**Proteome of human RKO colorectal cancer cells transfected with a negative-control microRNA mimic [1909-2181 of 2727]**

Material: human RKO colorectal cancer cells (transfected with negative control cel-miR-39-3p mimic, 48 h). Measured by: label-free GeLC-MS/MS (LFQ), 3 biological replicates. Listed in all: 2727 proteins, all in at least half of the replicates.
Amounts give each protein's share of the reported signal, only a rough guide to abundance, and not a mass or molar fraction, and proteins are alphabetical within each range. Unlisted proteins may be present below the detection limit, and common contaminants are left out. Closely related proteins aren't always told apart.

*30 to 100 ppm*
• ACADSB Short/branched chain specific acyl-CoA dehydrogenase, mitochondrial [P45954]
• ANGPTL4 Angiopoietin-related protein 4 [Q9BY76]
• CPSF2 Cleavage and polyadenylation specificity factor subunit 2 [Q9P2I0]
• DAD1 Dolichyl-diphosphooligosaccharide--protein glycosyltransferase subunit DAD1 [P61803]
• EIF2B3 Translation initiation factor eIF2B subunit gamma [Q9NR50]
• GOLM1 Golgi membrane protein 1 [Q8NBJ4]
• MARCKS Myristoylated alanine-rich C-kinase substrate [P29966]
• OTUD6B Deubiquitinase OTUD6B [Q8N6M0]
• PI4K2A Phosphatidylinositol 4-kinase type 2-alpha [Q9BTU6]
• RAB35 Ras-related protein Rab-35 [Q15286]
• RRP7A/RRP7BP Ribosomal RNA-processing protein 7 homolog A [Q9Y3A4]
• SIN3A Paired amphipathic helix protein Sin3a [Q96ST3]
• SPAG9/MAPK8IP3 C-Jun-amino-terminal kinase-interacting protein 4 [O60271]
• TM9SF2 Transmembrane 9 superfamily member 2 [Q99805]
• UTP4 U3 small nucleolar RNA-associated protein 4 homolog [Q969X6]

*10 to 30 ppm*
• AAAS Aladin [Q9NRG9]
• AASS Alpha-aminoadipic semialdehyde synthase, mitochondrial [Q9UDR5]
• ABI1 Abl interactor 1 [Q8IZP0]
• ACAA1 3-ketoacyl-CoA thiolase, peroxisomal [P09110]
• AGFG1 Arf-GAP domain and FG repeat-containing protein 1 [P52594]
• AKR7A2/AKR7L Aflatoxin B1 aldehyde reductase member 2 [O43488]
• ANKFY1 Rabankyrin-5 [Q9P2R3]
• AP1M1 AP-1 complex subunit mu-1 [Q9BXS5]
• AP3B1 AP-3 complex subunit beta-1 [O00203]
• AP3M1/AP3M2 AP-3 complex subunit mu-1 [Q9Y2T2]
• APRT Adenine phosphoribosyltransferase [P07741]
• ARAP1 Arf-GAP with Rho-GAP domain, ANK repeat and PH domain-containing protein 1 [Q96P48]
• ARFIP2 Arfaptin-2 [P53365]
• ARL1 ADP-ribosylation factor-like protein 1 [P40616]
• ARL3 ADP-ribosylation factor-like protein 3 [P36405]
• ARPC5 Actin-related protein 2/3 complex subunit 5 [O15511]
• ATP1B1 Sodium/potassium-transporting ATPase subunit beta-1 [P05026]
• ATP5MF ATP synthase F(0) complex subunit f, mitochondrial [P56134]
• ATP5MK ATP synthase F(0) complex subunit k, mitochondrial [Q96IX5]
• ATP6V0D1 V-type proton ATPase subunit d 1 [P61421]
• ATP6V1H V-type proton ATPase subunit H [Q9UI12]
• AUP1 Lipid droplet-regulating VLDL assembly factor AUP1 [Q9Y679]
• BAZ1A Bromodomain adjacent to zinc finger domain protein 1A [Q9NRL2]
• BCL10 B-cell lymphoma/leukemia 10 [O95999]
• BRAT1 Integrator complex assembly factor BRAT1 [Q6PJG6]
• BRCC3 Lys-63-specific deubiquitinase BRCC36 [P46736]
• BUD31 Protein BUD31 homolog [P41223]
• CBL/CBLB E3 ubiquitin-protein ligase CBL [P22681]
• CCDC51 Mitochondrial potassium channel [Q96ER9]
• CCDC6 Coiled-coil domain-containing protein 6 [Q16204]
• CDK5 Cyclin-dependent kinase 5 [Q00535]
• CDK5RAP3 CDK5 regulatory subunit-associated protein 3 [Q96JB5]
• CDK9 Cyclin-dependent kinase 9 [P50750]
• CHAF1B Chromatin assembly factor 1 subunit B [Q13112]
• CHMP2A Charged multivesicular body protein 2a [O43633]
• CHMP5 Charged multivesicular body protein 5 [Q9NZZ3]
• CIRBP Cold-inducible RNA-binding protein [Q14011]
• CISD1 CDGSH iron-sulfur domain-containing protein 1 [Q9NZ45]
• CLPTM1 Putative lipid scramblase CLPTM1 [O96005]
• CRAT Carnitine O-acetyltransferase [P43155]
• CRKL Crk-like protein [P46109]
• CTBP2 C-terminal-binding protein 2 [P56545]
• CTR9 RNA polymerase-associated protein CTR9 homolog [Q6PD62]
• CTSL Procathepsin L [P07711]
• CUL3 Cullin-3 [Q13618]
• CWC27 Spliceosome-associated protein CWC27 homolog [Q6UX04]
• CWF19L1 CWF19-like protein 1 [Q69YN2]
• DBT Lipoamide acyltransferase component of branched-chain alpha-keto acid dehydrogenase complex, mitochondrial [P11182]
• DCTD Deoxycytidylate deaminase [P32321]
• DCXR L-xylulose reductase [Q7Z4W1]
• DDX41 Probable ATP-dependent RNA helicase DDX41 [Q9UJV9]
• DDX52 Probable ATP-dependent RNA helicase DDX52 [Q9Y2R4]
• DHX16 Pre-mRNA-splicing factor ATP-dependent RNA helicase DHX16 [O60231]
• DIMT1 Dimethyladenosine transferase [Q9UNQ2]
• DPP9 Dipeptidyl peptidase 9 [Q86TI2]
• DRAP1 Dr1-associated corepressor [Q14919]
• DUSP3 Dual specificity protein phosphatase 3 [P51452]
• EEF1E1 Eukaryotic translation elongation factor 1 epsilon-1 [O43324]
• EPS15L1 Epidermal growth factor receptor substrate 15-like 1 [Q9UBC2]
• ESF1 ESF1 homolog [Q9H501]
• EXOSC1 Exosome complex component CSL4 [Q9Y3B2]
• EXOSC3 Exosome complex component RRP40 [Q9NQT5]
• EXOSC9 Exosome complex component RRP45 [Q06265]
• FAHD1 Oxaloacetate tautomerase FAHD1, mitochondrial [Q6P587]
• FAM114A2 Protein FAM114A2 [Q9NRY5]
• FAM98B Protein FAM98B [Q52LJ0]
• FASTKD2 FAST kinase domain-containing protein 2, mitochondrial [Q9NYY8]
• FKBP15 FK506-binding protein 15 [Q5T1M5]
• FLYWCH2/FLYWCH1 FLYWCH family member 2 [Q96CP2]
• FOXK1 Forkhead box protein K1 [P85037]
• GALK1 Galactokinase [P51570]
• GATAD2B Transcriptional repressor p66-beta [Q8WXI9]
• GBF1 Golgi-specific brefeldin A-resistance guanine nucleotide exchange factor 1 [Q92538]
• GCDH Glutaryl-CoA dehydrogenase, mitochondrial [Q92947]
• GCLC Glutamate--cysteine ligase catalytic subunit [P48506]
• GEMIN4 Gem-associated protein 4 [P57678]
• GGCT Gamma-glutamylcyclotransferase [O75223]
• GIT2 ARF GTPase-activating protein GIT2 [Q14161]
• GMFB/GMFG Glia maturation factor beta [P60983]
• GMPPB Mannose-1-phosphate guanylyltransferase catalytic subunit beta [Q9Y5P6]
• GOLGA2 Golgin subfamily A member 2 [Q08379]
• GOPC Golgi-associated PDZ and coiled-coil motif-containing protein [Q9HD26]
• GPATCH4 G patch domain-containing protein 4 [Q5T3I0]
• GPKOW G-patch domain and KOW motifs-containing protein [Q92917]
• GTF2B Transcription initiation factor IIB [Q00403]
• GUK1 Guanylate kinase [Q16774]
• HAGH Hydroxyacylglutathione hydrolase, mitochondrial [Q16775]
• HDDC2 5'-deoxynucleotidase HDDC2 [Q7Z4H3]
• HEBP1 Heme-binding protein 1 [Q9NRV9]
• HEXB Beta-hexosaminidase subunit beta [P07686]
• HNRNPLL Heterogeneous nuclear ribonucleoprotein L-like [Q8WVV9]
• HTATSF1 17S U2 SnRNP complex component HTATSF1 [O43719]
• HYPK Huntingtin-interacting protein K [Q9NX55]
• IMP4 U3 small nucleolar ribonucleoprotein protein IMP4 [Q96G21]
• IPO9 Importin-9 [Q96P70]
• IRF2BP2 Interferon regulatory factor 2-binding protein 2 [Q7Z5L9]
• ISOC1 Isochorismatase domain-containing protein 1 [Q96CN7]
• IWS1 Protein IWS1 homolog [Q96ST2]
• KGD4 Alpha-ketoglutarate dehydrogenase component 4 [P82909]
• KIF21A Kinesin-like protein KIF21A [Q7Z4S6]
• KIFBP KIF-binding protein [Q96EK5]
• KPNA1 Importin subunit alpha-5 [P52294]
• KRI1 Protein KRI1 homolog [Q8N9T8]
• LARP4 La-related protein 4 [Q71RC2]
• LARP4B La-related protein 4B [Q92615]
• LCLAT1 Lysocardiolipin acyltransferase 1 [Q6UWP7]
• LDLR/LRP8 Low-density lipoprotein receptor [P01130]
• LIG3 DNA ligase 3 [P49916]
• LPIN1 Phosphatidate phosphatase LPIN1 [Q14693]
• LRBA Lipopolysaccharide-responsive and beige-like anchor protein [P50851]
• LRRC40 Leucine-rich repeat-containing protein 40 [Q9H9A6]
• LSM12 Protein LSM12 [Q3MHD2]
• LSM8 U6 snRNA-associated Sm-like protein LSm8 [O95777]
• MAK16 Protein MAK16 homolog [Q9BXY0]
• MAPRE2 Microtubule-associated protein RP/EB family member 2 [Q15555]
• MARK3 MAP/microtubule affinity-regulating kinase 3 [P27448]
• MARS2 Methionine--tRNA ligase, mitochondrial [Q96GW9]
• MAVS Mitochondrial antiviral-signaling protein [Q7Z434]
• MCTS1 Malignant T-cell-amplified sequence 1 [Q9ULC4]
• MEMO1 Protein MEMO1 [Q9Y316]
• MGMT Methylated-DNA--protein-cysteine methyltransferase [P16455]
• MIX23 Protein MIX23 [Q4VC31]
• MMS19 MMS19 nucleotide excision repair protein homolog [Q96T76]
• MRPL11 Large ribosomal subunit protein uL11m [Q9Y3B7]
• MRPL14 Large ribosomal subunit protein uL14m [Q6P1L8]
• MRPL44 Large ribosomal subunit protein mL44 [Q9H9J2]
• MRPL45 Large ribosomal subunit protein mL45 [Q9BRJ2]
• MRPS2 Small ribosomal subunit protein uS2m [Q9Y399]
• MRPS26 Small ribosomal subunit protein mS26 [Q9BYN8]
• MRPS30 Large ribosomal subunit protein mL65 [Q9NP92]
• MRPS34 Small ribosomal subunit protein mS34 [P82930]
• MRPS6 Small ribosomal subunit protein bS6m [P82932]
• MTA1 Metastasis-associated protein MTA1 [Q13330]
• MTX1 Metaxin-1 [Q13505]
• NAV3 Neuron navigator 3 [Q8IVL0]
• NCBP2 Nuclear cap-binding protein subunit 2 [P52298]
• NDUFAB1 Acyl carrier protein, mitochondrial [O14561]
• NDUFB6 NADH dehydrogenase [ubiquinone] 1 beta subcomplex subunit 6 [O95139]
• NDUFV2 NADH dehydrogenase [ubiquinone] flavoprotein 2, mitochondrial [P19404]
• NELFCD Negative elongation factor C/D [Q8IXH7]
• NELFE Negative elongation factor E [P18615]
• NHLRC2 NHL repeat-containing protein 2 [Q8NBF2]
• NOM1 Nucleolar MIF4G domain-containing protein 1 [Q5C9Z4]
• NOP53 Ribosome biogenesis protein NOP53 [Q9NZM5]
• NOP9 Nucleolar protein 9 [Q86U38]
• NOSIP Nitric oxide synthase-interacting protein [Q9Y314]
• NSUN5/NSUN5P2/NSUN5P1 28S rRNA (cytosine-C(5))-methyltransferase [Q96P11]
• NT5DC1 5'-nucleotidase domain-containing protein 1 [Q5TFE4]
• NUP35 Nucleoporin NUP35 [Q8NFH5]
• NUP85 Nuclear pore complex protein Nup85 [Q9BW27]
• OGFOD1 Prolyl 3-hydroxylase OGFOD1 [Q8N543]
• P3H1 Prolyl 3-hydroxylase 1 [Q32P28]
• PAF1 RNA polymerase II-associated factor 1 homolog [Q8N7H5]
• PAK1 Serine/threonine-protein kinase PAK 1 [Q13153]
• PATL1 Protein PAT1 homolog 1 [Q86TB9]
• PAWR PRKC apoptosis WT1 regulator protein [Q96IZ0]
• PAXX Protein PAXX [Q9BUH6]
• PCYT1A/PCYT1B Choline-phosphate cytidylyltransferase A [P49585]
• PCYT2 Ethanolamine-phosphate cytidylyltransferase [Q99447]
• PHF5A PHD finger-like domain-containing protein 5A [Q7RTV0]
• PHF6 PHD finger protein 6 [Q8IWS0]
• PHPT1 14 kDa phosphohistidine phosphatase [Q9NRX4]
• PIH1D1 PIH1 domain-containing protein 1 [Q9NWS0]
• PIP4K2C Phosphatidylinositol 5-phosphate 4-kinase type-2 gamma [Q8TBX8]
• PITPNA Phosphatidylinositol transfer protein alpha isoform [Q00169]
• PMVK Phosphomevalonate kinase [Q15126]
• POLD2 DNA polymerase delta subunit 2 [P49005]
• POLR2C DNA-directed RNA polymerase II subunit RPB3 [P19387]
• PPAN Suppressor of SWI4 1 homolog [Q9NQ55]
• PPIG Peptidyl-prolyl cis-trans isomerase G [Q13427]
• PPM1B Protein phosphatase 1B [O75688]
• PPP1R10 Serine/threonine-protein phosphatase 1 regulatory subunit 10 [Q96QC0]
• PPP4C Serine/threonine-protein phosphatase 4 catalytic subunit [P60510]
• PQBP1 Polyglutamine-binding protein 1 [O60828]
• PREB Guanine nucleotide-exchange factor SEC12 [Q9HCU5]
• PRIM1 DNA primase small subunit [P49642]
• PRKAA1 5'-AMP-activated protein kinase catalytic subunit alpha-1 [Q13131]
• PRKACA cAMP-dependent protein kinase catalytic subunit alpha [P17612]
• PRKCI Protein kinase C iota type [P41743]
• PTER N-acetyltaurine hydrolase [Q96BW5]
• PVR Poliovirus receptor [P15151]
• PWP1 Periodic tryptophan protein 1 homolog [Q13610]
• RAB1A Ras-related protein Rab-1A [P62820]
• RAD50 DNA repair protein RAD50 [Q92878]
• RALB Ras-related protein Ral-B [P11234]
• RB1 Retinoblastoma-associated protein [P06400]
• RBM12B RNA-binding protein 12B [Q8IXT5]
• RBMXL1 RNA binding motif protein, X-linked-like-1 [Q96E39]
• REXO4 RNA exonuclease 4 [Q9GZR2]
• RGS10 Regulator of G-protein signaling 10 [O43665]
• RPAP3 RNA polymerase II-associated protein 3 [Q9H6T3]
• RPF1 Ribosome production factor 1 [Q9H9Y2]
• RPUSD2 Pseudouridylate synthase RPUSD2 [Q8IZ73]
• RRAS2 Ras-related protein R-Ras2 [P62070]
• RRP15 RRP15-like protein [Q9Y3B9]
• RRP8 Ribosomal RNA-processing protein 8 [O43159]
• SAFB2 Scaffold attachment factor B2 [Q14151]
• SAMM50 Sorting and assembly machinery component 50 homolog [Q9Y512]
• SAR1B Small COPII coat GTPase SAR1B [Q9Y6B6]
• SCAF4 SR-related and CTD-associated factor 4 [O95104]
• SCAF8 SR-related and CTD-associated factor 8 [Q9UPN6]
• SCAMP1 Secretory carrier-associated membrane protein 1 [O15126]
• SCARB2 Lysosome membrane protein 2 [Q14108]
• SDF2L1 Stromal cell-derived factor 2-like protein 1 [Q9HCN8]
• SEPTIN8 Septin-8 [Q92599]
• SF3B5 Splicing factor 3B subunit 5 [Q9BWJ5]
• SFXN3 Sideroflexin-3 [Q9BWM7]
• SH3BGRL3 SH3 domain-binding glutamic acid-rich-like protein 3 [Q9H299]
• SHMT1 Serine hydroxymethyltransferase, cytosolic [P34896]
• SLBP Histone RNA hairpin-binding protein [Q14493]
• SLC25A10 Mitochondrial dicarboxylate carrier [Q9UBX3]
• SLC25A22/SLC25A18 Mitochondrial glutamate carrier 1 [Q9H936]
• SLC38A2 Sodium-coupled neutral amino acid symporter 2 [Q96QD8]
• SMARCA4 SWI/SNF-related matrix-associated actin-dependent regulator of chromatin subfamily A member 4 [P51532]
• SMARCC2 SWI/SNF complex subunit SMARCC2 [Q8TAQ2]
• SMARCD2/SMARCD3 SWI/SNF-related matrix-associated actin-dependent regulator of chromatin subfamily D member 2 [Q92925]
• SMARCE1 SWI/SNF-related matrix-associated actin-dependent regulator of chromatin subfamily E member 1 [Q969G3]
• SNRPE Small nuclear ribonucleoprotein E [P62304]
• SNRPF Small nuclear ribonucleoprotein F [P62306]
• SPATS2 Spermatogenesis-associated serine-rich protein 2 [Q86XZ4]
• SPATS2L SPATS2-like protein [Q9NUQ6]
• SPINT1 Kunitz-type protease inhibitor 1 [O43278]
• SRA1 Steroid receptor RNA activator 1 [Q9HD15]
• SRXN1 Sulfiredoxin-1 [Q9BYN0]
• STAG2 Cohesin subunit SA-2 [Q8N3U4]
• STC1 Stanniocalcin-1 [P52823]
• STX12 Syntaxin-12 [Q86Y82]
• STX4 Syntaxin-4 [Q12846]
• SUMF2 Inactive C-alpha-formylglycine-generating enzyme 2 [Q8NBJ7]
• SUPV3L1 ATP-dependent RNA helicase SUPV3L1, mitochondrial [Q8IYB8]
• SWAP70 Switch-associated protein 70 [Q9UH65]
• SYNE2 Nesprin-2 [Q8WXH0]
• THOC5 THO complex subunit 5 [Q13769]
• THOC6 THO complex subunit 6 [Q86W42]
• TIMP1 Metalloproteinase inhibitor 1 [P01033]
• TMEM165 Putative divalent cation/proton antiporter TMEM165 [Q9HC07]
• TRAPPC3 Trafficking protein particle complex subunit 3 [O43617]
• TRIP10 Cdc42-interacting protein 4 [Q15642]
• TRMT61A tRNA (adenine(58)-N(1))-methyltransferase catalytic subunit TRMT61A [Q96FX7]
• TSPYL1 Testis-specific Y-encoded-like protein 1 [Q9H0U9]
• TST Thiosulfate sulfurtransferase [Q16762]
• TTC9C Tetratricopeptide repeat protein 9C [Q8N5M4]
• TUBA4A Tubulin alpha-4A chain [P68366]
• UAP1L1 UDP-N-acetylhexosamine pyrophosphorylase-like protein 1 [Q3KQV9]
• UBE2Z Ubiquitin-conjugating enzyme E2 Z [Q9H832]
• UBL4A Ubiquitin-like protein 4A [P11441]
• UBXN4 UBX domain-containing protein 4 [Q92575]
• UBXN7 UBX domain-containing protein 7 [O94888]
• UQCRQ Cytochrome b-c1 complex subunit 8 [O14949]
• VCPIP1 Deubiquitinating protein VCPIP1 [Q96JH7]
• VWA8 von Willebrand factor A domain-containing protein 8 [A3KMH1]
• WDR74 WD repeat-containing protein 74 [Q6RFH5]
• WDR75 WD repeat-containing protein 75 [Q8IWA0]
• WRNIP1 ATPase WRNIP1 [Q96S55]
• XPOT Exportin-T [O43592]
• YTHDC1 YTH domain-containing protein 1 [Q96MU7]
• ZNF638 Zinc finger protein 638 [Q14966]
• ZRANB2 Zinc finger Ran-binding domain-containing protein 2 [O95218]